Plasma lipids in human Alport syndrome compared with diabetic kidney disease, negative-ion LC-MS

Plasma from patients with Alport syndrome (autosomal dominant or X-linked, caused by COL4A3–5 variants) was compared with plasma from patients with biopsy-proven diabetic kidney disease, a second chronic kidney disease of different origin. Lipids were extracted with methanol/MTBE/chloroform and measured by reversed-phase LC-QTOF in negative ion mode.

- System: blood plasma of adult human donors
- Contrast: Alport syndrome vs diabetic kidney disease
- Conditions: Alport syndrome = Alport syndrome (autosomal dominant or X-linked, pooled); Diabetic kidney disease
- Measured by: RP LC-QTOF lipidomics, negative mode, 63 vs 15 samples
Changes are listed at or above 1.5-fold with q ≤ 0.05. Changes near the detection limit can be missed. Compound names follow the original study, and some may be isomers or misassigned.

Of 404 compounds compared, 7 were higher and 1 lower in “Alport syndrome” than in “Diabetic kidney disease”.

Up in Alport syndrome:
name,fold,consistent replicates
PC 14:0_20:4,1.8-fold,56/63
PC 17:0_20:6,1.7-fold,57/63
PC 16:1_16:0;3O,1.6-fold,59/63
PC 15:0_20:4,1.6-fold,56/63
PA 36:4,1.6-fold,55/63
PC 16:1_22:6,1.6-fold,61/63
PI 32:0,1.5-fold,58/63

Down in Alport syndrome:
metabolite,fold,consistent replicates
FA 20:2,1.5-fold,52/63

Several phosphatidylcholines such as PC 14:0_20:4 and PC 17:0_20:6, along with PA 36:4 and PI 32:0, are higher in Alport syndrome. FA 20:2 is lower. Healthy controls look much like the Alport patients, so most of this difference reflects changes in diabetic kidney disease.